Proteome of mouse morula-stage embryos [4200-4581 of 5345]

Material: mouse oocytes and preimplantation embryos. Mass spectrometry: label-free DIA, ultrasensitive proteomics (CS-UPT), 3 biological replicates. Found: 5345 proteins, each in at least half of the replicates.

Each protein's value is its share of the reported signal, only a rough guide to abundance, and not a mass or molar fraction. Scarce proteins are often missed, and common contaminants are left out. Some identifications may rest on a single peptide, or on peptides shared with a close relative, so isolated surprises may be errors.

| rank | gene | amount (ppm) | seen in |
| --- | --- | --- | --- |
| 4200 | Rcl1 | 13 | 3/3 |
| 4201 | Birc6 | 13 | 3/3 |
| 4202 | Minpp1 | 13 | 2/3 |
| 4203 | Scarb2 | 13 | 3/3 |
| 4204 | Znf48 | 13 | 3/3 |
| 4205 | Emc7 | 13 | 3/3 |
| 4206 | Ano10 | 13 | 3/3 |
| 4207 | Gtf2a1 | 13 | 3/3 |
| 4208 | Atg13 | 13 | 3/3 |
| 4209 | Smyd3 | 13 | 3/3 |
| 4210 | Slc9a3 | 13 | 3/3 |
| 4211 | Nos1 | 13 | 2/3 |
| 4212 | Hexd | 13 | 3/3 |
| 4213 | Hpf1 | 13 | 3/3 |
| 4214 | Slc11a2 | 13 | 3/3 |
| 4215 | Dap3 | 13 | 3/3 |
| 4216 | Cactin | 13 | 3/3 |
| 4217 | Eml4 | 13 | 3/3 |
| 4218 | Sfxn1 | 13 | 3/3 |
| 4219 | Chn1 | 13 | 3/3 |
| 4220 | Glyr1 | 13 | 3/3 |
| 4221 | Rnf34 | 13 | 3/3 |
| 4222 | Timm10b | 13 | 3/3 |
| 4223 | Pole | 13 | 3/3 |
| 4224 | Timeless | 13 | 3/3 |
| 4225 | Taf9 | 13 | 3/3 |
| 4226 | Naa38 | 13 | 3/3 |
| 4227 | Tfip11 | 13 | 3/3 |
| 4228 | Slc38a10 | 13 | 3/3 |
| 4229 | Fbxo40 | 13 | 3/3 |
| 4230 | Timm8a1 | 13 | 2/3 |
| 4231 | Dgat1 | 13 | 3/3 |
| 4232 | Ehmt2 | 13 | 3/3 |
| 4233 | Snx6 | 13 | 3/3 |
| 4234 | Gtf2e1 | 13 | 3/3 |
| 4235 | Anxa4 | 13 | 3/3 |
| 4236 | Nek1 | 13 | 3/3 |
| 4237 | Mcm10 | 13 | 3/3 |
| 4238 | Dtd2 | 13 | 3/3 |
| 4239 | Ppp1r2 | 13 | 3/3 |
| 4240 | Bcas2 | 13 | 3/3 |
| 4241 | Nucb2 | 13 | 3/3 |
| 4242 | Oser1 | 13 | 3/3 |
| 4243 | Madd | 13 | 3/3 |
| 4244 | Acss2 | 13 | 3/3 |
| 4245 | Polr3b | 13 | 3/3 |
| 4246 | Cep41 | 13 | 3/3 |
| 4247 | Dsn1 | 13 | 3/3 |
| 4248 | Hsd3b1 | 13 | 3/3 |
| 4249 | Auh | 13 | 3/3 |
| 4250 | Angel1 | 13 | 3/3 |
| 4251 | Aurkc | 13 | 3/3 |
| 4252 | Prkd1 | 13 | 3/3 |
| 4253 | Sdf2l1 | 13 | 3/3 |
| 4254 | Sytl2 | 13 | 3/3 |
| 4255 | Rab11fip5 | 13 | 3/3 |
| 4256 | Map3k4 | 13 | 3/3 |
| 4257 | Kctd10 | 13 | 3/3 |
| 4258 | Coa3 | 13 | 2/3 |
| 4259 | Setdb1 | 13 | 3/3 |
| 4260 | Arhgap18 | 13 | 3/3 |
| 4261 | Ankrd28 | 13 | 3/3 |
| 4262 | Rpp25l | 13 | 2/3 |
| 4263 | FAM120A | 13 | 3/3 |
| 4264 | Fam117b | 13 | 3/3 |
| 4265 | Sbf1 | 13 | 3/3 |
| 4266 | Crtap | 13 | 3/3 |
| 4267 | Utp23 | 13 | 3/3 |
| 4268 | Stk25 | 13 | 3/3 |
| 4269 | Mmut | 13 | 3/3 |
| 4270 | Gtf2h2 | 13 | 3/3 |
| 4271 | Mbd3 | 13 | 3/3 |
| 4272 | Ccdc97 | 13 | 3/3 |
| 4273 | Ntan1 | 13 | 3/3 |
| 4274 | Fam118b | 13 | 3/3 |
| 4275 | Slc7a2 | 13 | 3/3 |
| 4276 | Marcks | 13 | 3/3 |
| 4277 | Mpi | 13 | 3/3 |
| 4278 | Nelfa | 13 | 3/3 |
| 4279 | Brd8 | 13 | 3/3 |
| 4280 | Bccip | 13 | 3/3 |
| 4281 | Thoc7 | 13 | 3/3 |
| 4282 | Ttc38 | 13 | 3/3 |
| 4283 | Nqo2 | 13 | 3/3 |
| 4284 | Dmap1 | 12 | 3/3 |
| 4285 | Vps37b | 12 | 3/3 |
| 4286 | Optn | 12 | 3/3 |
| 4287 | Taf5 | 12 | 3/3 |
| 4288 | Ptms | 12 | 2/3 |
| 4289 | Ankle2 | 12 | 3/3 |
| 4290 | Cebpz | 12 | 3/3 |
| 4291 | Havcr1 | 12 | 2/3 |
| 4292 | Zc3h12c | 12 | 3/3 |
| 4293 | Rmnd1 | 12 | 3/3 |
| 4294 | Ino80c | 12 | 3/3 |
| 4295 | Efcab14 | 12 | 3/3 |
| 4296 | Mrtfa | 12 | 3/3 |
| 4297 | Ascc3 | 12 | 3/3 |
| 4298 | LRWD1 | 12 | 3/3 |
| 4299 | Nsdhl | 12 | 3/3 |
| 4300 | Rbis | 12 | 2/3 |
| 4301 | Fbxo33 | 12 | 3/3 |
| 4302 | Nbn | 12 | 3/3 |
| 4303 | Zzef1 | 12 | 3/3 |
| 4304 | Znf428 | 12 | 3/3 |
| 4305 | Sfr1 | 12 | 3/3 |
| 4306 | Urb1 | 12 | 3/3 |
| 4307 | Dctn6 | 12 | 3/3 |
| 4308 | Slc25a19 | 12 | 3/3 |
| 4309 | Sh3bgrl2 | 12 | 3/3 |
| 4310 | Wrnip1 | 12 | 3/3 |
| 4311 | Parvb | 12 | 3/3 |
| 4312 | Kifbp | 12 | 2/3 |
| 4313 | Hmbs | 12 | 3/3 |
| 4314 | Nuf2 | 12 | 3/3 |
| 4315 | Zyx | 12 | 3/3 |
| 4316 | Dus3l | 12 | 3/3 |
| 4317 | Cep164 | 12 | 3/3 |
| 4318 | Fabp7 | 12 | 2/3 |
| 4319 | Ddah2 | 12 | 3/3 |
| 4320 | Plin2 | 12 | 3/3 |
| 4321 | Isg20l2 | 12 | 3/3 |
| 4322 | Mastl | 12 | 3/3 |
| 4323 | Chaf1b | 12 | 3/3 |
| 4324 | Ccdc59 | 12 | 3/3 |
| 4325 | Parn | 12 | 3/3 |
| 4326 | Cyp20a1 | 12 | 3/3 |
| 4327 | Dop1a | 12 | 3/3 |
| 4328 | Abl2 | 12 | 3/3 |
| 4329 | Yif1b | 12 | 3/3 |
| 4330 | Alg1 | 12 | 3/3 |
| 4331 | Hnrnph2 | 12 | 3/3 |
| 4332 | Lgals3 | 12 | 3/3 |
| 4333 | Bloc1s1 | 12 | 3/3 |
| 4334 | Cox6b2 | 12 | 2/3 |
| 4335 | Cux1 | 12 | 3/3 |
| 4336 | Spint1 | 12 | 3/3 |
| 4337 | Rbm33 | 12 | 3/3 |
| 4338 | Sec14l2 | 12 | 3/3 |
| 4339 | Nmt2 | 12 | 3/3 |
| 4340 | Mtdh | 12 | 3/3 |
| 4341 | Kmt2c | 12 | 3/3 |
| 4342 | Dcp2 | 12 | 3/3 |
| 4343 | Ppp1r16b | 12 | 3/3 |
| 4344 | Gsn | 12 | 3/3 |
| 4345 | Adam17 | 12 | 3/3 |
| 4346 | Osbpl6 | 12 | 3/3 |
| 4347 | Klf13 | 12 | 3/3 |
| 4348 | Kif16b | 12 | 3/3 |
| 4349 | Rhog | 12 | 3/3 |
| 4350 | Rnf20 | 12 | 3/3 |
| 4351 | Aldh1b1 | 12 | 3/3 |
| 4352 | Hip1 | 12 | 3/3 |
| 4353 | Ndufa11 | 12 | 3/3 |
| 4354 | Slc39a7 | 12 | 3/3 |
| 4355 | Mbtd1 | 12 | 3/3 |
| 4356 | Mrps7 | 12 | 3/3 |
| 4357 | Nabp1 | 12 | 3/3 |
| 4358 | Q91Z58 | 12 | 3/3 |
| 4359 | Prpsap1 | 12 | 3/3 |
| 4360 | Dennd4c | 12 | 3/3 |
| 4361 | Hmces | 12 | 3/3 |
| 4362 | Zbtb18 | 12 | 3/3 |
| 4363 | Rnf122 | 12 | 2/3 |
| 4364 | Mrps23 | 12 | 3/3 |
| 4365 | Usp24 | 12 | 3/3 |
| 4366 | Gpx3 | 12 | 3/3 |
| 4367 | Med4 | 12 | 3/3 |
| 4368 | Prkar2b | 12 | 3/3 |
| 4369 | Topbp1 | 12 | 3/3 |
| 4370 | Gtf3c1 | 12 | 3/3 |
| 4371 | Rab3a | 12 | 3/3 |
| 4372 | Lrrfip1 | 12 | 3/3 |
| 4373 | Morf4l1 | 11 | 3/3 |
| 4374 | Ints11 | 11 | 2/3 |
| 4375 | Jpt1 | 11 | 3/3 |
| 4376 | Agfg2 | 11 | 3/3 |
| 4377 | Fabp9 | 11 | 3/3 |
| 4378 | Rpp38 | 11 | 3/3 |
| 4379 | Cr1l | 11 | 3/3 |
| 4380 | Tfcp2 | 11 | 3/3 |
| 4381 | Map3k5 | 11 | 3/3 |
| 4382 | Hs1bp3 | 11 | 3/3 |
| 4383 | Trmt10a | 11 | 3/3 |
| 4384 | Casp8 | 11 | 3/3 |
| 4385 | Herc2 | 11 | 3/3 |
| 4386 | Zc3h13 | 11 | 3/3 |
| 4387 | Enpp5 | 11 | 3/3 |
| 4388 | Lgalsl | 11 | 3/3 |
| 4389 | Camlg | 11 | 3/3 |
| 4390 | Tmx3 | 11 | 3/3 |
| 4391 | Zfp91 | 11 | 3/3 |
| 4392 | Dhx33 | 11 | 3/3 |
| 4393 | Asns | 11 | 3/3 |
| 4394 | Selenoi | 11 | 3/3 |
| 4395 | Txnrd2 | 11 | 3/3 |
| 4396 | Dnm3 | 11 | 3/3 |
| 4397 | Tars3 | 11 | 3/3 |
| 4398 | Cbfb | 11 | 3/3 |
| 4399 | Pex12 | 11 | 2/3 |
| 4400 | Knop1 | 11 | 3/3 |
| 4401 | Usp38 | 11 | 3/3 |
| 4402 | Tmem120a | 11 | 3/3 |
| 4403 | Foxo3 | 11 | 3/3 |
| 4404 | Ttn | 11 | 3/3 |
| 4405 | Ppp2r5e | 11 | 3/3 |
| 4406 | Crebbp | 11 | 3/3 |
| 4407 | Evi5 | 11 | 3/3 |
| 4408 | Tgs1 | 11 | 3/3 |
| 4409 | Dlg3 | 11 | 3/3 |
| 4410 | Dennd1a | 11 | 3/3 |
| 4411 | Aplp2 | 11 | 3/3 |
| 4412 | Nck2 | 11 | 3/3 |
| 4413 | Psmg3 | 11 | 3/3 |
| 4414 | Wiz | 11 | 3/3 |
| 4415 | B2m | 11 | 3/3 |
| 4416 | Atp1b1 | 11 | 3/3 |
| 4417 | Rnf141 | 11 | 3/3 |
| 4418 | Adnp | 11 | 3/3 |
| 4419 | Plod2 | 11 | 3/3 |
| 4420 | Ylpm1 | 11 | 3/3 |
| 4421 | Jade1 | 11 | 3/3 |
| 4422 | Mrrf | 11 | 3/3 |
| 4423 | Dis3l2 | 11 | 3/3 |
| 4424 | Fbxo42 | 11 | 3/3 |
| 4425 | Vps18 | 11 | 3/3 |
| 4426 | Nudt16l1 | 11 | 3/3 |
| 4427 | Mrps12 | 11 | 3/3 |
| 4428 | Ss18 | 11 | 3/3 |
| 4429 | Ndufa1 | 11 | 3/3 |
| 4430 | Ndufaf6 | 11 | 3/3 |
| 4431 | Bod1 | 11 | 3/3 |
| 4432 | Fdft1 | 11 | 3/3 |
| 4433 | Fkbp10 | 11 | 2/3 |
| 4434 | Chmp6 | 11 | 3/3 |
| 4435 | Myo9b | 11 | 3/3 |
| 4436 | Ubp1 | 11 | 3/3 |
| 4437 | Ambra1 | 11 | 3/3 |
| 4438 | Adck1 | 11 | 3/3 |
| 4439 | Znf219 | 11 | 3/3 |
| 4440 | Nhsl3 | 11 | 3/3 |
| 4441 | Tk1 | 11 | 3/3 |
| 4442 | Gpatch4 | 11 | 3/3 |
| 4443 | Cks1b | 11 | 3/3 |
| 4444 | Cdc27 | 11 | 3/3 |
| 4445 | Galt | 11 | 3/3 |
| 4446 | Fyn | 11 | 3/3 |
| 4447 | Ccdc22 | 11 | 3/3 |
| 4448 | Cyth3 | 11 | 3/3 |
| 4449 | Cpap | 11 | 2/3 |
| 4450 | Taf8 | 11 | 3/3 |
| 4451 | Mctp2 | 11 | 3/3 |
| 4452 | Grtp1 | 11 | 3/3 |
| 4453 | Mcoln1 | 11 | 3/3 |
| 4454 | Ddx59 | 11 | 3/3 |
| 4455 | Prkab1 | 11 | 3/3 |
| 4456 | Pole2 | 11 | 3/3 |
| 4457 | Bora | 11 | 3/3 |
| 4458 | Ccnt2 | 11 | 3/3 |
| 4459 | Slc39a10 | 11 | 3/3 |
| 4460 | Pmf1 | 11 | 2/3 |
| 4461 | Polr3f | 11 | 3/3 |
| 4462 | Hirip3 | 11 | 3/3 |
| 4463 | Myo19 | 11 | 3/3 |
| 4464 | Slc16a6 | 11 | 3/3 |
| 4465 | Rfng | 11 | 2/3 |
| 4466 | Slc2a3 | 11 | 3/3 |
| 4467 | Polm | 10 | 3/3 |
| 4468 | Ccdc137 | 10 | 3/3 |
| 4469 | Spcs1 | 10 | 3/3 |
| 4470 | Polr2i | 10 | 3/3 |
| 4471 | Nudt2 | 10 | 3/3 |
| 4472 | Taf6 | 10 | 3/3 |
| 4473 | Lpgat1 | 10 | 3/3 |
| 4474 | Tbc1d14 | 10 | 3/3 |
| 4475 | Rps6ka6 | 10 | 3/3 |
| 4476 | Rab5if | 10 | 2/3 |
| 4477 | Tanc1 | 10 | 3/3 |
| 4478 | Wdr4 | 10 | 3/3 |
| 4479 | Rint1 | 10 | 3/3 |
| 4480 | Arid1b | 10 | 3/3 |
| 4481 | Poglut1 | 10 | 3/3 |
| 4482 | Hexa | 10 | 3/3 |
| 4483 | Pip5k1c | 10 | 3/3 |
| 4484 | Hdac10 | 10 | 3/3 |
| 4485 | Zng1 | 10 | 3/3 |
| 4486 | Arhgef18 | 10 | 3/3 |
| 4487 | Itfg1 | 10 | 3/3 |
| 4488 | Siah1b | 10 | 3/3 |
| 4489 | Pola1 | 10 | 3/3 |
| 4490 | Tuft1 | 10 | 2/3 |
| 4491 | Ripor1 | 10 | 2/3 |
| 4492 | Mrps17 | 10 | 3/3 |
| 4493 | Leng1 | 10 | 2/3 |
| 4494 | Inpp5d | 10 | 3/3 |
| 4495 | Ms4a1 | 10 | 3/3 |
| 4496 | N4bp1 | 10 | 3/3 |
| 4497 | Ncdn | 10 | 3/3 |
| 4498 | Usp1 | 10 | 3/3 |
| 4499 | Plod1 | 10 | 3/3 |
| 4500 | Strbp | 10 | 2/3 |
| 4501 | Kctd3 | 10 | 3/3 |
| 4502 | Hs2st1 | 10 | 3/3 |
| 4503 | Tbce | 10 | 3/3 |
| 4504 | Brd1 | 10 | 3/3 |
| 4505 | Cmss1 | 10 | 3/3 |
| 4506 | Dhrs13 | 10 | 3/3 |
| 4507 | Ppp4c | 10 | 3/3 |
| 4508 | Cnnm2 | 10 | 3/3 |
| 4509 | Mpp1 | 10 | 3/3 |
| 4510 | Ddx11 | 10 | 3/3 |
| 4511 | Dmac1 | 10 | 3/3 |
| 4512 | Nup188 | 10 | 3/3 |
| 4513 | Dbr1 | 10 | 3/3 |
| 4514 | Akap7 | 10 | 3/3 |
| 4515 | Smn1 | 9.9 | 3/3 |
| 4516 | Tesk2 | 9.9 | 3/3 |
| 4517 | Ddx28 | 9.9 | 3/3 |
| 4518 | Rdh13 | 9.9 | 3/3 |
| 4519 | Mitd1 | 9.9 | 3/3 |
| 4520 | Ptpra | 9.9 | 3/3 |
| 4521 | Fignl1 | 9.9 | 3/3 |
| 4522 | Ak3 | 9.9 | 2/3 |
| 4523 | B1ARW8 | 9.8 | 3/3 |
| 4524 | Trappc10 | 9.8 | 3/3 |
| 4525 | Tjap1 | 9.8 | 3/3 |
| 4526 | Xxylt1 | 9.8 | 3/3 |
| 4527 | Sri | 9.8 | 3/3 |
| 4528 | E2f5 | 9.8 | 3/3 |
| 4529 | Commd10 | 9.8 | 3/3 |
| 4530 | Wwox | 9.7 | 3/3 |
| 4531 | Wipf1 | 9.7 | 3/3 |
| 4532 | Coq8b | 9.7 | 3/3 |
| 4533 | Folr1 | 9.7 | 3/3 |
| 4534 | Fbxl4 | 9.7 | 3/3 |
| 4535 | Slc23a2 | 9.7 | 3/3 |
| 4536 | Sesn2 | 9.7 | 3/3 |
| 4537 | Shb | 9.7 | 2/3 |
| 4538 | Vasp | 9.7 | 3/3 |
| 4539 | Glipr2 | 9.7 | 3/3 |
| 4540 | Trps1 | 9.6 | 3/3 |
| 4541 | Phf1 | 9.6 | 3/3 |
| 4542 | Tet3 | 9.6 | 3/3 |
| 4543 | Ehmt1 | 9.6 | 3/3 |
| 4544 | Nlrp4c | 9.6 | 2/3 |
| 4545 | Smg9 | 9.6 | 3/3 |
| 4546 | Klhl9 | 9.6 | 2/3 |
| 4547 | Glcci1 | 9.6 | 3/3 |
| 4548 | Eif4g3 | 9.6 | 3/3 |
| 4549 | Tsc1 | 9.6 | 3/3 |
| 4550 | Gnptg | 9.5 | 3/3 |
| 4551 | Nt5dc1 | 9.5 | 3/3 |
| 4552 | Prkca | 9.5 | 3/3 |
| 4553 | Rcor2 | 9.5 | 3/3 |
| 4554 | Tmem175 | 9.5 | 3/3 |
| 4555 | Cep131 | 9.5 | 3/3 |
| 4556 | Timm21 | 9.5 | 3/3 |
| 4557 | Slc4a2 | 9.5 | 2/3 |
| 4558 | Mrps18a | 9.5 | 2/3 |
| 4559 | Elmo2 | 9.5 | 3/3 |
| 4560 | Gatad2a | 9.4 | 3/3 |
| 4561 | Nipbl | 9.4 | 3/3 |
| 4562 | Psmg4 | 9.4 | 3/3 |
| 4563 | Bsdc1 | 9.4 | 3/3 |
| 4564 | Poc1a | 9.4 | 3/3 |
| 4565 | Rwdd4 | 9.4 | 3/3 |
| 4566 | Amot | 9.4 | 3/3 |
| 4567 | Sft2d2 | 9.4 | 3/3 |
| 4568 | Gna13 | 9.4 | 3/3 |
| 4569 | Cry1 | 9.4 | 3/3 |
| 4570 | Wee2 | 9.4 | 3/3 |
| 4571 | Frmd8 | 9.3 | 3/3 |
| 4572 | Tars2 | 9.3 | 2/3 |
| 4573 | Pum2 | 9.3 | 3/3 |
| 4574 | Uqcc1 | 9.3 | 3/3 |
| 4575 | Sdc1 | 9.3 | 2/3 |
| 4576 | Ttc39c | 9.3 | 3/3 |
| 4577 | Erich5 | 9.3 | 3/3 |
| 4578 | Eif4enif1 | 9.3 | 3/3 |
| 4579 | Med29 | 9.3 | 3/3 |
| 4580 | Jag1 | 9.3 | 3/3 |
| 4581 | Orc3 | 9.3 | 3/3 |